# Proteome change in human KOLF2.1J iPSCs after 7 days of neuronal differentiation (rows 1–370 of 4440)

Human KOLF2.1J induced pluripotent stem cells were differentiated into neurons in culture. Cells at day 7 are compared with undifferentiated cells. Whole-cell proteomes were quantified by label-free FAIMS data-independent acquisition mass spectrometry.

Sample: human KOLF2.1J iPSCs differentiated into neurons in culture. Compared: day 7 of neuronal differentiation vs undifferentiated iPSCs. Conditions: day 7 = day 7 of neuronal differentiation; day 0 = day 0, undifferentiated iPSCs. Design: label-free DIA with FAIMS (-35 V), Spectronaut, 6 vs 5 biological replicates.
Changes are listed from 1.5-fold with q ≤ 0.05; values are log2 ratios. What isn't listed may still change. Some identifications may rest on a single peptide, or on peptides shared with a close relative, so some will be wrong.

Of 7726 proteins compared, 2225 were higher and 2215 lower in “day 7” than in “day 0”.

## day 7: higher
- SYT5 Synaptotagmin-5 — +15.1, 6/6 agree
- POU4F1 POU domain, class 4, transcription factor 1 — +14.5, 6/6 agree
- STS Steryl-sulfatase — +12.9, 5/5 agree
- LGI4 Leucine-rich repeat LGI family member 4 — +12.7, 6/6 agree
- SH2D3C SH2 domain-containing protein 3C — +12.6, 6/6 agree
- ZEB1 Zinc finger E-box-binding homeobox 1 — +12.6, 6/6 agree
- CHD5 Chromodomain-helicase-DNA-binding protein 5 — +12.6, 6/6 agree
- FBXL2 F-box/LRR-repeat protein 2 — +12.5, 6/6 agree
- SNAP25 Synaptosomal-associated protein 25 — +12.4, 6/6 agree
- PLPPR1 Phospholipid phosphatase-related protein type 1 — +12.3, 4/4 agree
- KIAA0513 Uncharacterized protein KIAA0513 — +12.3, 6/6 agree
- CDC42SE2 CDC42 small effector protein 2 — +11.6, 2/2 agree
- GFRA1 GDNF family receptor alpha-1 — +11.5, 6/6 agree
- ZBTB18 Zinc finger and BTB domain-containing protein 18 — +11.4, 5/5 agree
- INA Alpha-internexin — +11.0, 6/6 agree
- KCNT2 Potassium channel subfamily T member 2 — +10.9, 6/6 agree
- CHRNA4 Neuronal acetylcholine receptor subunit alpha-4 — +10.7, 4/4 agree
- IDUA Alpha-L-iduronidase — +10.5, 5/5 agree
- FRY Protein furry homolog — +10.3, 6/6 agree
- PLXNA3 Plexin-A3 — +9.4, 6/6 agree
- PPFIA2 Liprin-alpha-2 — +9.4, 6/6 agree
- XKR4 XK-related protein 4 — +9.3, 6/6 agree
- FRMPD1 FERM and PDZ domain-containing protein 1 — +9.1, 6/6 agree
- KCNH2 Voltage-gated inwardly rectifying potassium channel KCNH2 — +9.0, 6/6 agree
- CNTN2 Contactin-2 — +8.9, 6/6 agree
- CARMIL3 Capping protein, Arp2/3 and myosin-I linker protein 3 — +8.8, 6/6 agree
- SPOCK2 Testican-2 — +8.8, 6/6 agree
- PRKG2 cGMP-dependent protein kinase 2 — +8.8, 6/6 agree
- PLEKHH3 Pleckstrin homology domain-containing family H member 3 — +8.4, 6/6 agree
- FAM171B Protein FAM171B — +8.2, 6/6 agree
- INPP1 Inositol polyphosphate 1-phosphatase — +8.2, 6/6 agree
- NEFL Neurofilament light polypeptide — +8.0, 6/6 agree
- DOC2A Double C2-like domain-containing protein alpha — +7.8, 6/6 agree
- ITGA9 Integrin alpha-9 — +7.7, 6/6 agree
- SLIT1 Slit homolog 1 protein — +7.6, 5/5 agree
- JUN Transcription factor Jun — +7.5, 5/5 agree
- SYNM Synemin — +7.3, 6/6 agree
- TAGLN3 Transgelin-3 — +7.1, 6/6 agree
- PRKG1 cGMP-dependent protein kinase 1 — +6.7, 6/6 agree
- SRCIN1 SRC kinase signaling inhibitor 1 — +6.7, 6/6 agree
- THSD7A Thrombospondin type-1 domain-containing protein 7A — +6.7, 6/6 agree
- ARHGAP9 Rho GTPase-activating protein 9 — +6.6, 6/6 agree
- EBF3 Transcription factor COE3 — +6.6, 6/6 agree
- DCX Neuronal migration protein doublecortin — +6.6, 6/6 agree
- MTHFSD Methenyltetrahydrofolate synthase domain-containing protein — +6.6, 3/3 agree
- EDIL3 EGF-like repeat and discoidin I-like domain-containing protein 3 — +6.6, 6/6 agree
- NECAB2 N-terminal EF-hand calcium-binding protein 2 — +6.4, 6/6 agree
- MAPT Microtubule-associated protein — +6.3, 6/6 agree
- MFNG Beta-1,3-N-acetylglucosaminyltransferase manic fringe — +6.2, 4/4 agree
- ASIC1 Acid-sensing ion channel 1 — +6.2, 6/6 agree
- NCAM1 Neural cell adhesion molecule 1 — +6.2, 6/6 agree
- THBS3 Thrombospondin-3 — +6.1, 6/6 agree
- PALM Paralemmin-1 — +6.1, 6/6 agree
- C1QTNF4 Complement C1q tumor necrosis factor-related protein 4 — +6.0, 6/6 agree
- AMER2 APC membrane recruitment protein 2 — +6.0, 6/6 agree
- GPC2 Glypican-2 — +6.0, 6/6 agree
- TMOD2 Tropomodulin-2 — +5.9, 6/6 agree
- SLC4A8 Electroneutral sodium bicarbonate exchanger 1 — +5.9, 6/6 agree
- RUFY3 Protein RUFY3 — +5.9, 6/6 agree
- XKR7 XK-related protein 7 — +5.9, 6/6 agree
- ELAPOR2 Endosome/lysosome-associated apoptosis and autophagy regulator family member 2 — +5.8, 6/6 agree
- DCLK1 Serine/threonine-protein kinase DCLK1 — +5.7, 6/6 agree
- OTC Ornithine transcarbamylase, mitochondrial — +5.6, 5/5 agree
- CADPS Calcium-dependent secretion activator 1 — +5.6, 6/6 agree
- B3GAT2 Galactosylgalactosylxylosylprotein 3-beta-glucuronosyltransferase 2 — +5.6, 6/6 agree
- LRIT1 Leucine-rich repeat, immunoglobulin-like domain and transmembrane domain-containing protein 1 — +5.6, 6/6 agree
- MTCL3 Microtubule cross-linking factor 3 — +5.5, 6/6 agree
- LRFN1 Leucine-rich repeat and fibronectin type III domain-containing protein 1 — +5.5, 6/6 agree
- GRM2 Metabotropic glutamate receptor 2 — +5.5, 6/6 agree
- DPYSL5 Dihydropyrimidinase-related protein 5 — +5.4, 6/6 agree
- DLL3 Delta-like protein 3 — +5.4, 6/6 agree
- NAPB Beta-soluble NSF attachment protein — +5.4, 6/6 agree
- DISP2 Protein dispatched homolog 2 — +5.4, 6/6 agree
- RHOB Rho-related GTP-binding protein RhoB — +5.3, 6/6 agree
- GNAZ Guanine nucleotide-binding protein G(z) subunit alpha — +5.3, 6/6 agree
- GABBR1 Gamma-aminobutyric acid type B receptor subunit 1 — +5.3, 6/6 agree
- GAP43 Neuromodulin — +5.3, 6/6 agree
- RAB31 Ras-related protein Rab-31 — +5.2, 6/6 agree
- BRSK1 Serine/threonine-protein kinase BRSK1 — +5.2, 6/6 agree
- TRIM66 Tripartite motif-containing protein 66 — +5.2, 4/4 agree
- FSD1L FSD1-like protein — +5.2, 6/6 agree
- H1-0 Histone H1.0 — +5.2, 6/6 agree
- SCN3A Sodium channel protein type 3 subunit alpha — +5.2, 6/6 agree
- NKAIN1 Sodium/potassium-transporting ATPase subunit beta-1-interacting protein 1 — +5.1, 6/6 agree
- UNC5C Netrin receptor UNC5C — +5.1, 6/6 agree
- NEFM Neurofilament medium polypeptide — +5.0, 6/6 agree
- CPE Carboxypeptidase E — +5.0, 6/6 agree
- PCBP4 Poly(rC)-binding protein 4 — +5.0, 6/6 agree
- DPYSL4 Dihydropyrimidinase-related protein 4 — +5.0, 6/6 agree
- STX1A Syntaxin-1A — +5.0, 6/6 agree
- DNAJC6 Auxilin — +5.0, 6/6 agree
- NFASC Neurofascin — +5.0, 6/6 agree

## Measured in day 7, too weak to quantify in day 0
- ELAVL3 ELAV-like protein 3 — 6/6 replicates
- REEP1 Receptor expression-enhancing protein 1 — 6/6 replicates
- ELAVL4 ELAV-like protein 4 — 6/6 replicates
- P2RX3 P2X purinoceptor 3 — 6/6 replicates
- SLC18A3 Vesicular acetylcholine transporter — 6/6 replicates
- THSD7B Thrombospondin type-1 domain-containing protein 7B — 6/6 replicates
- DACH1 Dachshund homolog 1 — 6/6 replicates
- CELF3 CUGBP Elav-like family member 3 — 6/6 replicates
- TMEFF2 Tomoregulin-2 — 6/6 replicates
- CNRIP1 CB1 cannabinoid receptor-interacting protein 1 — 6/6 replicates
- CLVS1 Clavesin-1 — 6/6 replicates
- KCNQ2 Potassium voltage-gated channel subfamily KQT member 2 — 6/6 replicates
- CCDC92 Coiled-coil domain-containing protein 92 — 6/6 replicates
- GRK5 G protein-coupled receptor kinase 5 — 6/6 replicates
- NHLH1/NHLH2 Helix-loop-helix protein 1 — 6/6 replicates
- VASH1 Tubulinyl-Tyr carboxypeptidase 1 — 6/6 replicates
- GOLGA7B Golgin subfamily A member 7B — 6/6 replicates
- DPF3 Zinc finger protein DPF3 — 6/6 replicates
- GABBR2 Gamma-aminobutyric acid type B receptor subunit 2 — 5/6 replicates
- CELF4 CUGBP Elav-like family member 4 — 6/6 replicates
- CPLX2 Complexin-2 — 6/6 replicates
- EBF2 Transcription factor COE2 — 6/6 replicates
- CPLX1 Complexin-1 — 6/6 replicates
- TMEM169 Transmembrane protein 169 — 6/6 replicates
- SULT4A1 Sulfotransferase 4A1 — 6/6 replicates
- SCD5 Stearoyl-CoA desaturase 5 — 6/6 replicates
- CDH6 Cadherin-6 — 6/6 replicates
- SSTR2 Somatostatin receptor type 2 — 6/6 replicates
- CXXC4 CXXC-type zinc finger protein 4 — 6/6 replicates
- TMTC4 Protein O-mannosyl-transferase TMTC4 — 6/6 replicates
- TMEM132E Transmembrane protein 132E — 6/6 replicates
- ARSF Arylsulfatase F — 6/6 replicates
- DNER Delta and Notch-like epidermal growth factor-related receptor — 6/6 replicates
- RTN4RL1 Reticulon-4 receptor-like 1 — 6/6 replicates
- ASIC4 Acid-sensing ion channel 4 — 6/6 replicates
- DYRK1B Dual specificity tyrosine-phosphorylation-regulated kinase 1B — 6/6 replicates
- APLP1 Amyloid beta precursor like protein 1 — 6/6 replicates
- SRRM4 Serine/arginine repetitive matrix protein 4 — 6/6 replicates
- ADGRG1 Adhesion G-protein coupled receptor G1 — 6/6 replicates
- SLC1A2 Excitatory amino acid transporter 2 — 6/6 replicates
- SMPD3 Sphingomyelin phosphodiesterase 3 — 6/6 replicates
- MPP3 MAGUK p55 subfamily member 3 — 6/6 replicates
- SCG3 Secretogranin-3 — 6/6 replicates
- RHBDL3 Rhomboid-related protein 3 — 6/6 replicates
- MICU3 Calcium uptake protein 3, mitochondrial — 6/6 replicates
- CD47 Leukocyte surface antigen CD47 — 6/6 replicates
- PROX1 Prospero homeobox protein 1 — 6/6 replicates
- CACNA1B Voltage-dependent N-type calcium channel subunit alpha-1B — 6/6 replicates
- TMEM175 Endosomal/lysosomal proton channel TMEM175 — 6/6 replicates
- SVIP Small VCP/p97-interacting protein — 6/6 replicates
- SEZ6L Seizure 6-like protein — 5/6 replicates
- HGSNAT Heparan-alpha-glucosaminide N-acetyltransferase — 6/6 replicates
- ALDH8A1 2-aminomuconic semialdehyde dehydrogenase — 5/6 replicates
- DLL4 Delta-like protein 4 — 6/6 replicates
- NPTX2 Neuronal pentraxin-2 — 6/6 replicates
- PLCXD2 PI-PLC X domain-containing protein 2 — 6/6 replicates
- RIN2 Ras and Rab interactor 2 — 6/6 replicates
- FLRT3 Leucine-rich repeat transmembrane protein FLRT3 — 6/6 replicates
- PTGS1 Prostaglandin G/H synthase 1 — 6/6 replicates
- ATP2B2 Calcium-transporting ATPase — 6/6 replicates
- FBXL7 F-box/LRR-repeat protein 7 — 6/6 replicates
- MATCAP1 Microtubule-associated tyrosine carboxypeptidase 1 — 6/6 replicates
- PBLD Phenazine biosynthesis-like domain-containing protein — 6/6 replicates
- CACNG7 Voltage-dependent calcium channel gamma-7 subunit — 6/6 replicates
- ST8SIA2 Alpha-2,8-sialyltransferase 8B — 5/6 replicates
- PRMT8 Protein arginine N-methyltransferase 8 — 6/6 replicates
- RGMB Repulsive guidance molecule B — 6/6 replicates
- POMT1 Protein O-mannosyl-transferase 1 — 6/6 replicates
- NKAIN3 Sodium/potassium-transporting ATPase subunit beta-1-interacting protein 3 — 6/6 replicates
- FIGNL2 Fidgetin-like protein 2 — 6/6 replicates
- FAM20C Extracellular serine/threonine protein kinase FAM20C — 6/6 replicates
- UPB1 Beta-ureidopropionase — 5/6 replicates
- GPM6A Neuronal membrane glycoprotein M6-a — 6/6 replicates
- RNF24 RING finger protein 24 — 6/6 replicates
- AFF3 AF4/FMR2 family member 3 — 5/6 replicates
- APC2 Adenomatous polyposis coli protein 2 — 6/6 replicates
- SV2B Synaptic vesicle glycoprotein 2B — 6/6 replicates
- CAPN10 Calpain-10 — 6/6 replicates
- GPR155 Lysosomal cholesterol signaling protein — 6/6 replicates
- ZHX1 Zinc fingers and homeoboxes protein 1 — 6/6 replicates
- CUEDC1 CUE domain-containing protein 1 — 6/6 replicates
- ARL10 ADP-ribosylation factor-like protein 10 — 6/6 replicates
- TSPAN7 Tetraspanin-7 — 6/6 replicates
- LMTK3 Serine/threonine-protein kinase LMTK3 — 6/6 replicates
- CRYBA1 Beta-crystallin A3 — 6/6 replicates
- NIPA1 Magnesium transporter NIPA1 — 5/6 replicates
- USP30 Ubiquitin carboxyl-terminal hydrolase 30 — 5/6 replicates
- NYAP1 Neuronal tyrosine-phosphorylated phosphoinositide-3-kinase adapter 1 — 6/6 replicates
- FRMD3 FERM domain-containing protein 3 — 6/6 replicates
- NEFH Neurofilament heavy polypeptide — 6/6 replicates
- HYCC2 Hyccin 2 — 5/6 replicates
- NTRK1 High affinity nerve growth factor receptor — 6/6 replicates
- ACHE Acetylcholinesterase — 5/6 replicates

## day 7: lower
- KLRG2 Killer cell lectin-like receptor subfamily G member 2 — -11.0, 2/2 agree
- CGAS Cyclic GMP-AMP synthase — -11.0, 2/2 agree
- FAM83D Protein FAM83D — -10.6, 4/4 agree
- NUSAP1 Nucleolar and spindle-associated protein 1 — -10.3, 2/2 agree
- MACF1 — -7.6, 4/4 agree
- DAPK3 Death-associated protein kinase 3 — -7.5, 4/4 agree
- ERRFI1 ERBB receptor feedback inhibitor 1 — -7.3, 2/2 agree
- CCS Copper chaperone for superoxide dismutase — -7.3, 2/2 agree
- PAWR PRKC apoptosis WT1 regulator protein — -6.8, 4/4 agree
- ZXDC Zinc finger protein ZXDC — -6.5, 2/2 agree
- WDR76 WD repeat-containing protein 76 — -6.2, 6/6 agree
- ZBTB8A Zinc finger and BTB domain-containing protein 8A — -6.2, 2/2 agree
- GINS3 DNA replication complex GINS protein PSF3 — -6.0, 2/2 agree
- S100A10 Protein S100-A10 — -6.0, 2/2 agree
- PDLIM7 PDZ and LIM domain protein 7 — -6.0, 4/4 agree
- COL18A1 Collagen alpha-1(XVIII) chain — -5.8, 4/4 agree
- TACC3 Transforming acidic coiled-coil-containing protein 3 — -5.6, 2/2 agree
- GJA1 Gap junction alpha-1 protein — -5.5, 6/6 agree
- WDR62 WD repeat-containing protein 62 — -5.5, 4/4 agree
- KIF2C Kinesin-like protein KIF2C — -5.5, 4/4 agree
- UGGT2 UDP-glucose:glycoprotein glucosyltransferase 2 — -5.4, 2/2 agree
- ITGA6 Integrin alpha-6 — -5.1, 4/4 agree
- CLDN6 Claudin-6 — -5.0, 6/6 agree
- MASTL Serine/threonine-protein kinase greatwall — -5.0, 4/4 agree
- POU5F1 POU domain, class 5, transcription factor 1 — -4.9, 6/6 agree
- PLK1 Serine/threonine-protein kinase PLK1 — -4.9, 6/6 agree
- TRIP6 Thyroid receptor-interacting protein 6 — -4.9, 2/2 agree
- RPL22L1 Ribosomal protein eL22-like — -4.8, 4/4 agree
- NOTCH3 Neurogenic locus notch homolog protein 3 — -4.8, 2/2 agree
- TK1 Thymidine kinase, cytosolic — -4.8, 4/4 agree
- AP1M2 AP-1 complex subunit mu-2 — -4.7, 2/2 agree
- TTK Dual specificity protein kinase TTK — -4.7, 4/4 agree
- YBX2 Y-box-binding protein 2 — -4.6, 2/2 agree
- DUSP6 Dual specificity protein phosphatase 6 — -4.6, 5/5 agree
- PHLDB2 Pleckstrin homology-like domain family B member 2 — -4.6, 3/3 agree
- EPHB4 Ephrin type-B receptor 4 — -4.4, 3/3 agree
- VAMP8 Vesicle-associated membrane protein 8 — -4.4, 3/3 agree
- NDC80 Kinetochore protein NDC80 homolog — -4.4, 3/3 agree
- DNMT3B DNA (cytosine-5)-methyltransferase 3B — -4.4, 6/6 agree
- AURKA Aurora kinase A — -4.4, 2/2 agree
- SAAL1 Protein SAAL1 — -4.4, 3/3 agree
- DPPA4 Developmental pluripotency-associated protein 4 — -4.4, 6/6 agree
- L1TD1 LINE-1 type transposase domain-containing protein 1 — -4.3, 5/5 agree
- WDHD1 WD repeat and HMG-box DNA-binding protein 1 — -4.3, 6/6 agree
- VRTN Vertnin — -4.3, 6/6 agree
- TCF7L1 Transcription factor 7-like 1 — -4.2, 4/4 agree
- TJP2 Tight junction protein 2 — -4.2, 6/6 agree
- PLS1 Plastin-1 — -4.2, 2/2 agree
- TNIK TRAF2 and NCK-interacting protein kinase — -4.2, 6/6 agree
- ESRP1 Epithelial splicing regulatory protein 1 — -4.2, 4/4 agree
- ING2 Inhibitor of growth protein 2 — -4.2, 3/3 agree
- TENM2 Teneurin-2 — -4.1, 6/6 agree
- RECQL4 ATP-dependent DNA helicase Q4 — -4.1, 3/3 agree
- FAM124A Protein FAM124A — -4.1, 3/3 agree
- FIRRM FIGNL1-interacting regulator of recombination and mitosis — -4.1, 2/2 agree
- RBM8A RNA-binding protein 8A — -4.0, 2/2 agree
- SALL2 Sal-like protein 2 — -4.0, 6/6 agree
- DLGAP5 Disks large-associated protein 5 — -4.0, 3/3 agree
- TRIM25 E3 ubiquitin/ISG15 ligase TRIM25 — -4.0, 4/4 agree
- CYP2S1 Cytochrome P450 2S1 — -4.0, 6/6 agree
- APOE Apolipoprotein E — -3.9, 6/6 agree
- COL4A1 Collagen alpha-1(IV) chain — -3.9, 5/5 agree
- ITGB5 Integrin beta-5 — -3.9, 2/2 agree
- PDE5A cGMP-specific 3',5'-cyclic phosphodiesterase — -3.9, 5/5 agree
- LSR Lipolysis stimulated lipoprotein receptor — -3.9, 6/6 agree
- PRMT2 Protein arginine N-methyltransferase 2 — -3.9, 4/4 agree
- SLC7A3 Cationic amino acid transporter 3 — -3.9, 6/6 agree
- CIP2A Protein CIP2A — -3.9, 2/2 agree
- PACSIN3 Protein kinase C and casein kinase substrate in neurons protein 3 — -3.8, 3/3 agree
- MLLT11 Protein AF1q — -3.8, 3/3 agree
- UBE2S Ubiquitin-conjugating enzyme E2 S — -3.8, 6/6 agree
- CPZ Carboxypeptidase Z — -3.8, 2/2 agree
- ESRP2 Epithelial splicing regulatory protein 2 — -3.8, 4/4 agree
- UBE2T Ubiquitin-conjugating enzyme E2 T — -3.8, 6/6 agree
- DNA2 DNA replication ATP-dependent helicase/nuclease DNA2 — -3.7, 2/2 agree
- STK26 Serine/threonine-protein kinase 26 — -3.7, 6/6 agree
- ASF1B Histone chaperone ASF1B — -3.7, 5/5 agree
- POLE DNA polymerase epsilon catalytic subunit A — -3.7, 4/4 agree
- CLU Clusterin — -3.7, 6/6 agree
- PTGIS Prostacyclin synthase — -3.7, 6/6 agree
- BUB1B Mitotic checkpoint serine/threonine-protein kinase BUB1 beta — -3.7, 3/3 agree
- NHERF1 Na(+)/H(+) exchange regulatory cofactor NHE-RF1 — -3.7, 6/6 agree
- STOM Stomatin — -3.7, 4/4 agree
- DHFR Dihydrofolate reductase — -3.7, 6/6 agree
- C6orf132 Uncharacterized protein C6orf132 — -3.6, 2/2 agree
- LIG1 DNA ligase 1 — -3.6, 5/5 agree
- RAB43 Ras-related protein Rab-43 — -3.6, 3/3 agree
- NID1 Nidogen-1 — -3.6, 6/6 agree
- ARHGEF16 Rho guanine nucleotide exchange factor 16 — -3.6, 3/3 agree
- TSR3 18S rRNA aminocarboxypropyltransferase — -3.6, 3/3 agree
- SPINT2 Kunitz-type protease inhibitor 2 — -3.6, 3/3 agree
- ARAP1 Arf-GAP with Rho-GAP domain, ANK repeat and PH domain-containing protein 1 — -3.6, 6/6 agree

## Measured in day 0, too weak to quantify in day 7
- EPCAM Epithelial cell adhesion molecule — 5/5 replicates
- SDC1 Syndecan-1 — 5/5 replicates
- OCLN Occludin — 5/5 replicates
- PMAIP1 Phorbol-12-myristate-13-acetate-induced protein 1 — 5/5 replicates
- CCNA2 Cyclin-A2 — 5/5 replicates
- CDCA7L Cell division cycle-associated 7-like protein — 5/5 replicates
- SDC4 Syndecan-4 — 5/5 replicates
- TYRO3 Tyrosine-protein kinase receptor TYRO3 — 5/5 replicates
- DNAJB6 DnaJ heat shock protein family (Hsp40) member B6 — 5/5 replicates
- PTTG1/PTTG2 Securin — 5/5 replicates
- GMNN Geminin — 5/5 replicates
- FBLIM1 Filamin-binding LIM protein 1 — 5/5 replicates
- PNKD Probable thioesterase PNKD — 5/5 replicates
- ARHGAP8 Rho GTPase-activating protein 8 — 5/5 replicates
- KCTD14 BTB/POZ domain-containing protein KCTD14 — 5/5 replicates
- CDCA5 Sororin — 5/5 replicates
- LCK Tyrosine-protein kinase Lck — 5/5 replicates
- PAGR1 PAXIP1-associated glutamate-rich protein 1 — 5/5 replicates
- CDC6 Cell division control protein 6 homolog — 5/5 replicates
- DPPA2 Developmental pluripotency-associated protein 2 — 5/5 replicates
- SPART Spartin — 5/5 replicates
- ZSCAN10 Zinc finger and SCAN domain-containing protein 10 — 5/5 replicates
- JPH1 Junctophilin-1 — 5/5 replicates
- LAD1 Ladinin-1 — 5/5 replicates
- ZIC5 Zinc finger protein ZIC 5 — 5/5 replicates
- TWSG1 Twisted gastrulation protein homolog 1 — 5/5 replicates
- CCNB1 G2/mitotic-specific cyclin-B1 — 5/5 replicates
- CRYM Ketimine reductase mu-crystallin — 5/5 replicates
- OIP5 Protein Mis18-beta — 5/5 replicates
- TRIM47 E3 ubiquitin-protein ligase TRIM47 — 5/5 replicates
- UNC93B1 Protein unc-93 homolog B1 — 5/5 replicates
- LRAT Lecithin retinol acyltransferase — 5/5 replicates
- MIS18BP1 Mis18-binding protein 1 — 5/5 replicates
- CD74 HLA class II histocompatibility antigen gamma chain — 5/5 replicates
- SOX3 Transcription factor SOX-3 — 5/5 replicates
- RAB25 Ras-related protein Rab-25 — 5/5 replicates
- RAB11FIP1 Rab11 family-interacting protein 1 — 5/5 replicates
- CDCA7 Cell division cycle-associated protein 7 — 5/5 replicates
- CDCP1 CUB domain-containing protein 1 — 5/5 replicates
- TNK1 Non-receptor tyrosine-protein kinase TNK1 — 5/5 replicates
- POLR3G DNA-directed RNA polymerase III subunit RPC7 — 5/5 replicates
- PIM2 Serine/threonine-protein kinase pim-2 — 5/5 replicates
- SPC24 Kinetochore protein Spc24 — 5/5 replicates
- APOBEC3C DNA dC->dU-editing enzyme APOBEC-3C — 5/5 replicates
- MMACHC Cyanocobalamin reductase / alkylcobalamin dealkylase — 5/5 replicates
- KANK2 KN motif and ankyrin repeat domain-containing protein 2 — 5/5 replicates
- PIMREG Protein PIMREG — 5/5 replicates
- METTL25 Probable methyltransferase-like protein 25 — 5/5 replicates
- SMTN Smoothelin — 5/5 replicates
- CLDN7 Claudin-7 — 5/5 replicates
- KRTCAP3 Keratinocyte-associated protein 3 — 5/5 replicates
- IGSF1 Immunoglobulin superfamily member 1 — 5/5 replicates
- RFWD3 E3 ubiquitin-protein ligase RFWD3 — 5/5 replicates
- EMB Embigin — 5/5 replicates
- TRIM56 E3 ubiquitin-protein ligase TRIM56 — 5/5 replicates
- KRT7 Keratin, type II cytoskeletal 7 — 5/5 replicates
- RAVER2 Ribonucleoprotein PTB-binding 2 — 5/5 replicates
- GINS4 DNA replication complex GINS protein SLD5 — 5/5 replicates
- PLA2G3 Group 3 secretory phospholipase A2 — 5/5 replicates
- MIS18A Protein Mis18-alpha — 5/5 replicates
- FOXO1 Forkhead box protein O1 — 5/5 replicates
- CDC25A M-phase inducer phosphatase 1 — 5/5 replicates
- AMMECR1 Nuclear protein AMMECR1 — 5/5 replicates
- MND1 Meiotic nuclear division protein 1 homolog — 5/5 replicates
- PLSCR1 Phospholipid scramblase 1 — 5/5 replicates
- B3GNT7 UDP-GlcNAc:betaGal beta-1,3-N-acetylglucosaminyltransferase 7 — 5/5 replicates
- CCNB2 G2/mitotic-specific cyclin-B2 — 5/5 replicates
- WEE1 Wee1-like protein kinase — 5/5 replicates
- SIPA1L1 Signal-induced proliferation-associated 1-like protein 1 — 5/5 replicates
- AXL Tyrosine-protein kinase receptor UFO — 5/5 replicates
- CHAF1B Chromatin assembly factor 1 subunit B — 5/5 replicates
- MFAP2 Microfibrillar-associated protein 2 — 5/5 replicates
- CLSPN Claspin — 5/5 replicates
- SIGIRR Single Ig IL-1-related receptor — 5/5 replicates
- SGO2 Shugoshin 2 — 5/5 replicates
- DIAPH3 Protein diaphanous homolog 3 — 5/5 replicates
- NPHP3 Nephrocystin-3 — 5/5 replicates
- FAR2 Fatty acyl-CoA reductase 2 — 5/5 replicates
- XYLT2 Xylosyltransferase 2 — 5/5 replicates
- WRAP73 WD repeat-containing protein WRAP73 — 5/5 replicates
- TAPBP Tapasin — 5/5 replicates
- AMER1 APC membrane recruitment protein 1 — 5/5 replicates
- APOL2 Apolipoprotein L2 — 5/5 replicates
- STYX Serine/threonine/tyrosine-interacting protein — 5/5 replicates
- IDO1 Indoleamine 2,3-dioxygenase 1 — 5/5 replicates
- CDC20 Cell division cycle protein 20 homolog — 5/5 replicates
- OLFM2 Noelin-2 — 5/5 replicates
- EGFL7 Epidermal growth factor-like protein 7 — 5/5 replicates
- SEC14L4 SEC14-like protein 4 — 5/5 replicates
- CDCA3 Cell division cycle-associated protein 3 — 5/5 replicates
- NACC2 Nucleus accumbens-associated protein 2 — 5/5 replicates
- PLEKHG4B Pleckstrin homology domain-containing family G member 4B — 5/5 replicates
- PRKCQ Protein kinase C theta type — 5/5 replicates

Besides the loss of pluripotency and epithelial proteins, mitotic regulators fall sharply (PLK1, cyclin A2, NUSAP1, KIF2C, MASTL, geminin), consistent with neurons leaving the cell cycle. Rising proteins include synaptic components and channels (synaptotagmin-5, SNAP25, KCNQ2, CHRNA4), the vesicular acetylcholine transporter and the P2X3 receptor. Fold values in the thousands reflect proteins near the detection limit in one group and are not precise.